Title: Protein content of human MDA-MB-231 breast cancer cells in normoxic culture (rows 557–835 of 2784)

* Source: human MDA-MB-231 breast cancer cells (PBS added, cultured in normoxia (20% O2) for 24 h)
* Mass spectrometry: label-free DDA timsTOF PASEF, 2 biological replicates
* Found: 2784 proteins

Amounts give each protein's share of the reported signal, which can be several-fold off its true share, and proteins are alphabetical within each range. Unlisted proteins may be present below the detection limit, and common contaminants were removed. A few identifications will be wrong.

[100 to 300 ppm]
gene	protein
AARS1	Alanine--tRNA ligase, cytoplasmic
ABCF1	ATP-binding cassette sub-family F member 1
ABHD14B	Putative protein-lysine deacylase ABHD14B
ACTL6A	Actin-like protein 6A
ACTR2	Actin-related protein 2
ADH5	Alcohol dehydrogenase class-3
ADK	Adenosine kinase
ADSL	Adenylosuccinate lyase
ADSS2	Adenylosuccinate synthetase isozyme 2
AGPS	Alkyldihydroxyacetonephosphate synthase, peroxisomal
AHSA1	Activator of 90 kDa heat shock protein ATPase homolog 1
AIFM1	Apoptosis-inducing factor 1, mitochondrial
ALCAM	CD166 antigen
ALDH18A1	Delta-1-pyrroline-5-carboxylate synthase
ALDH2	Aldehyde dehydrogenase, mitochondrial
ALDH7A1	Alpha-aminoadipic semialdehyde dehydrogenase
ALDOC	Fructose-bisphosphate aldolase C
ANP32B	Acidic leucine-rich nuclear phosphoprotein 32 family member B
ANXA11	Annexin A11
APRT	Adenine phosphoribosyltransferase
ARPC2	Actin-related protein 2/3 complex subunit 2
ATP1B1	Sodium/potassium-transporting ATPase subunit beta-1
ATP2B1	Plasma membrane calcium-transporting ATPase 1
ATP5F1D	ATP synthase F(1) complex subunit delta, mitochondrial
ATP5ME	ATP synthase F(0) complex subunit e, mitochondrial
ATP5PB	ATP synthase peripheral stalk subunit b, mitochondrial
ATP5PD	ATP synthase peripheral stalk subunit d, mitochondrial
B2M	Beta-2-microglobulin
BANF1	Barrier-to-autointegration factor
BCLAF1	Bcl-2-associated transcription factor 1
BRIX1	Ribosome biogenesis protein BRX1 homolog
BUB3	Mitotic checkpoint protein BUB3
CALM3/CALM2/CALM1	Calmodulin-3
CALU	Calumenin
CAND1	Cullin-associated NEDD8-dissociated protein 1
CAPG	Macrophage-capping protein
CAPRIN1	Caprin-1
CAT	Catalase
CAV1	Caveolin-1
CAVIN1	Caveolae-associated protein 1
CDC5L	Cell division cycle 5-like protein
CERS2	Ceramide synthase 2
CHD4	Chromodomain-helicase-DNA-binding protein 4
CKB	Creatine kinase B-type
CLTB	Clathrin light chain B
CMBL	Carboxymethylenebutenolidase homolog
CNBP	CCHC-type zinc finger nucleic acid binding protein
CNGA3	Cyclic nucleotide-gated channel alpha-3
CORO1B	Coronin-1B
COX5A	Cytochrome c oxidase subunit 5A, mitochondrial
COX6B1	Cytochrome c oxidase subunit 6B1
CPAMD8	C3 and PZP-like alpha-2-macroglobulin domain-containing protein 8
CRYZ	Quinone oxidoreductase
DBI	Acyl-CoA-binding protein
DDT/DDTL	D-dopachrome decarboxylase
DDX17	Probable ATP-dependent RNA helicase DDX17
DENR	Density-regulated protein
DLAT	Dihydrolipoyllysine-residue acetyltransferase component of pyruvate dehydrogenase complex, mitochondrial
DLST	Dihydrolipoyllysine-residue succinyltransferase component of 2-oxoglutarate dehydrogenase complex, mitochondrial
DNAJA1	DnaJ homolog subfamily A member 1
DNAJC9	DnaJ homolog subfamily C member 9
DPM1	Dolichol-phosphate mannosyltransferase subunit 1
DPP3	Dipeptidyl peptidase 3
DPYSL2	Dihydropyrimidinase-related protein 2
DYNC1I2	Cytoplasmic dynein 1 intermediate chain 2
DYNC1LI1	Cytoplasmic dynein 1 light intermediate chain 1
DYNLRB1/DYNLRB2	Dynein light chain roadblock-type 1
EBNA1BP2	Probable rRNA-processing protein EBP2
EIF2A	Eukaryotic translation initiation factor 2A
EIF3D	Eukaryotic translation initiation factor 3 subunit D
EIF3G	Eukaryotic translation initiation factor 3 subunit G
EIF3L	Eukaryotic translation initiation factor 3 subunit L
EIF4B	Eukaryotic translation initiation factor 4B
EIF4H	Eukaryotic translation initiation factor 4H
EIF5	Eukaryotic translation initiation factor 5
ELOC	Elongin-C
EMD	Emerin
EMG1	Ribosomal RNA small subunit methyltransferase NEP1
ERO1A	ERO1-like protein alpha
FADS2	Acyl-CoA 6-desaturase
FAF2	FAS-associated factor 2
FUBP3	Far upstream element-binding protein 3
FUS	RNA-binding protein FUS
FXR1	RNA-binding protein FXR1
G6PD	Glucose-6-phosphate 1-dehydrogenase
GARS1	Glycine--tRNA ligase
GCN1	Stalled ribosome sensor GCN1
GEMIN5	Gem-associated protein 5
GGCT	Gamma-glutamylcyclotransferase
GLOD4	Glyoxalase domain-containing protein 4
GLRX	Glutaredoxin-1
GNB2	Guanine nucleotide-binding protein G(I)/G(S)/G(T) subunit beta-2
GNG12	Guanine nucleotide-binding protein G(I)/G(S)/G(O) subunit gamma-12
GSR	Glutathione reductase, mitochondrial
GSTM3	Glutathione S-transferase Mu 3
H1-10	Histone H1.10
HADHA	Trifunctional enzyme subunit alpha, mitochondrial
HADHB	Trifunctional enzyme subunit beta, mitochondrial
HDLBP	Vigilin
HINT1	Adenosine 5'-monophosphoramidase HINT1
HLA-A	HLA class I histocompatibility antigen, A alpha chain
HM13	Signal peptide peptidase
HMGN2	Non-histone chromosomal protein HMG-17
HNRNPF	Heterogeneous nuclear ribonucleoprotein F
HNRNPUL1	Heterogeneous nuclear ribonucleoprotein U-like protein 1
HPCAL1/HPCA/NCALD	Hippocalcin-like protein 1
HPRT1	Hypoxanthine-guanine phosphoribosyltransferase
HSD17B12	Very-long-chain 3-oxoacyl-CoA reductase
HSPA4L	Heat shock 70 kDa protein 4L
IARS1	Isoleucine--tRNA ligase, cytoplasmic
IFI16	Gamma-interferon-inducible protein 16
IGF2R	Cation-independent mannose-6-phosphate receptor
IQGAP1	Ras GTPase-activating-like protein IQGAP1
KHDRBS1	KH domain-containing, RNA-binding, signal transduction-associated protein 1
KPNA2	Importin subunit alpha-1
LAMP1	Lysosome-associated membrane glycoprotein 1
LBR	Delta(14)-sterol reductase LBR
LETM1	Mitochondrial proton/calcium exchanger protein
LGALS3	Galectin-3
LGALS8	Galectin-8
LMAN1	Protein ERGIC-53
LRRC59	Leucine-rich repeat-containing protein 59
LUC7L2	Putative RNA-binding protein Luc7-like 2
MARCKSL1	MARCKS-related protein
MARS1	Methionine--tRNA ligase, cytoplasmic
MAT2B	Methionine adenosyltransferase 2 subunit beta
MCM2	DNA replication licensing factor MCM2
MCM3	DNA replication licensing factor MCM3
MCM6	DNA replication licensing factor MCM6
MCM7	DNA replication licensing factor MCM7
METAP2	Methionine aminopeptidase 2
MGST1	Microsomal glutathione S-transferase 1
MLEC	Malectin
MTPN	Myotrophin
MYBBP1A	Myb-binding protein 1A
MYDGF	Myeloid-derived growth factor
MYG1	MYG1 exonuclease
MYH10	Myosin-10
MYL12A/MYL12B	Myosin regulatory light chain 12A
MYO1B	Unconventional myosin-Ib
NDUFS1	NADH-ubiquinone oxidoreductase 75 kDa subunit, mitochondrial
NDUFS3	NADH dehydrogenase [ubiquinone] iron-sulfur protein 3, mitochondrial
NMT1	Glycylpeptide N-tetradecanoyltransferase 1
NNT	NAD(P) transhydrogenase, mitochondrial
NOP2	28S rRNA (cytosine(4447)-C(5))-methyltransferase
NRDC	Nardilysin
NSUN2	RNA cytosine C(5)-methyltransferase NSUN2
NUCB1	Nucleobindin-1
NUMA1	Nuclear mitotic apparatus protein 1
NUP210	Nuclear pore membrane glycoprotein 210
NUTF2	Nuclear transport factor 2
OCIAD2	OCIA domain-containing protein 2
PAFAH1B2	Platelet-activating factor acetylhydrolase IB subunit alpha2
PC	Pyruvate carboxylase, mitochondrial
PCMT1	Protein-L-isoaspartate(D-aspartate) O-methyltransferase
PDCD11	Protein RRP5 homolog
PDCD6IP	Programmed cell death 6-interacting protein
PDHA1	Pyruvate dehydrogenase E1 component subunit alpha, somatic form, mitochondrial
PDLIM1	PDZ and LIM domain protein 1
PES1	Pescadillo homolog
PGAM5	Serine/threonine-protein phosphatase PGAM5, mitochondrial
PGM2	Phosphopentomutase
PLP2	Proteolipid protein 2
PLRG1	Pleiotropic regulator 1
PLS3	Plastin-3
PODXL	Podocalyxin
PPIF	Peptidyl-prolyl cis-trans isomerase F, mitochondrial
PPP1CA	Serine/threonine-protein phosphatase PP1-alpha catalytic subunit
PPP1CB	Serine/threonine-protein phosphatase PP1-beta catalytic subunit
PPP2CA	Serine/threonine-protein phosphatase 2A catalytic subunit alpha isoform
PPP5C	Serine/threonine-protein phosphatase 5
PRDX5	Peroxiredoxin-5, mitochondrial
PREP	Prolyl endopeptidase
PRPS2	Ribose-phosphate pyrophosphokinase 2
PSAT1	Phosphoserine aminotransferase
PSMA2	Proteasome subunit alpha type-2
PSMB2	Proteasome subunit beta type-2
PSMB3	Proteasome subunit beta type-3
PSMB7	Proteasome subunit beta type-7
PSMC1	26S proteasome regulatory subunit 4
PSMC4	26S proteasome regulatory subunit 6B
PSMC5	26S proteasome regulatory subunit 8
PSMC6	26S proteasome regulatory subunit 10B
PSMD1	26S proteasome non-ATPase regulatory subunit 1
PSMD11	26S proteasome non-ATPase regulatory subunit 11
PSMD13	26S proteasome non-ATPase regulatory subunit 13
PSMD4	26S proteasome non-ATPase regulatory subunit 4
PSMD6	26S proteasome non-ATPase regulatory subunit 6
PSMD7	26S proteasome non-ATPase regulatory subunit 7
PSPC1	Paraspeckle component 1
PTK7	Inactive tyrosine-protein kinase 7
PTMS	Parathymosin
PTPN1	Tyrosine-protein phosphatase non-receptor type 1
QARS1	Glutamine--tRNA ligase
RAB10	Ras-related protein Rab-10
RAB21	Ras-related protein Rab-21
RAB2A	Ras-related protein Rab-2A
RAB35	Ras-related protein Rab-35
RAB5C	Ras-related protein Rab-5C
RABGGTA	Geranylgeranyl transferase type-2 subunit alpha
RAD23B	UV excision repair protein RAD23 homolog B
RBBP7	Histone-binding protein RBBP7
RCC1	Regulator of chromosome condensation
RCN1	Reticulocalbin-1
RDH11	Retinol dehydrogenase 11
RDX	Radixin
RNH1	Ribonuclease inhibitor
RPA1	Replication protein A 70 kDa DNA-binding subunit
RPL36	Large ribosomal subunit protein eL36
RPL38	Large ribosomal subunit protein eL38
RPN2	Dolichyl-diphosphooligosaccharide--protein glycosyltransferase subunit 2
RPS28	Small ribosomal subunit protein eS28
RRP9	U3 small nucleolar RNA-interacting protein 2
RTN4	Reticulon-4
S100A11	Protein S100-A11
SAFB	Scaffold attachment factor B1
SART3	Spliceosome associated factor 3, U4/U6 recycling protein
SCAMP3	Secretory carrier-associated membrane protein 3
SCCPDH	Saccharopine dehydrogenase-like oxidoreductase
SCRN1	Secernin-1
SEC22B	Vesicle-trafficking protein SEC22b
SEC61A1/SEC61A2	Protein transport protein Sec61 subunit alpha isoform 1
SEC61B	Protein transport protein Sec61 subunit beta
SERPINB1	Leukocyte elastase inhibitor
SERPINB2	Plasminogen activator inhibitor 2
SF3B1	Splicing factor 3B subunit 1
SH3BGRL	Adapter SH3BGRL
SLC25A11	Mitochondrial 2-oxoglutarate/malate carrier protein
SLC29A1	Equilibrative nucleoside transporter 1
SLC2A1	Solute carrier family 2, facilitated glucose transporter member 1
SLIRP	SRA stem-loop-interacting RNA-binding protein, mitochondrial
SMC1A	Structural maintenance of chromosomes protein 1A
SMC2	Structural maintenance of chromosomes protein 2
SMC3	Structural maintenance of chromosomes protein 3
SMC4	Structural maintenance of chromosomes protein 4
SMS	Spermine synthase
SNRPB/SNRPN	Small nuclear ribonucleoprotein-associated proteins B and B'
SNRPD1	Small nuclear ribonucleoprotein Sm D1
SNRPD2	Small nuclear ribonucleoprotein Sm D2
SNRPD3	Small nuclear ribonucleoprotein Sm D3
SNU13	NHP2-like protein 1
SOD2	Superoxide dismutase [Mn], mitochondrial
SPATS2L	SPATS2-like protein
SPCS2	Signal peptidase complex subunit 2
SQOR	Sulfide:quinone oxidoreductase, mitochondrial
SRM	Spermidine synthase
SRP9	Signal recognition particle 9 kDa protein
SRPK1	SRSF protein kinase 1
SRPRB	Signal recognition particle receptor subunit beta
SRRM2	Serine/arginine repetitive matrix protein 2
SRSF10	Serine/arginine-rich splicing factor 10
SSR1	Translocon-associated protein subunit alpha
STT3A	Dolichyl-diphosphooligosaccharide--protein glycosyltransferase subunit STT3A
SUCLG1	Succinate--CoA ligase [ADP/GDP-forming] subunit alpha, mitochondrial
SUMO1/SUMO1P1	Small ubiquitin-related modifier 1
TBL3	Transducin beta-like protein 3
TECR	Very-long-chain enoyl-CoA reductase
TLN1	Talin-1
TMA7	Translation machinery-associated protein 7
TMED7	Transmembrane emp24 domain-containing protein 7
TMEM33	Transmembrane protein 33
TNPO1	Transportin-1
TOMM20	Mitochondrial import receptor subunit TOM20 homolog
TOMM40	Mitochondrial import receptor subunit TOM40 homolog
TOR1AIP1	Torsin-1A-interacting protein 1
TSN	Translin
UAP1	UDP-N-acetylhexosamine pyrophosphorylase
UBE2V1	Ubiquitin-conjugating enzyme E2 variant 1
UCHL3	Ubiquitin carboxyl-terminal hydrolase isozyme L3
UQCRFS1/UQCRFS1P1	Cytochrome b-c1 complex subunit Rieske, mitochondrial
UQCRH	Cytochrome b-c1 complex subunit 6, mitochondrial
UTP18	U3 small nucleolar RNA-associated protein 18 homolog
VAPA	Vesicle-associated membrane protein-associated protein A
VAT1	Synaptic vesicle membrane protein VAT-1 homolog
VPS29	Vacuolar protein sorting-associated protein 29
WARS1	Tryptophan--tRNA ligase, cytoplasmic
WDR12	Ribosome biogenesis protein WDR12
WDR36	WD repeat-containing protein 36
XRN2	5'-3' exoribonuclease 2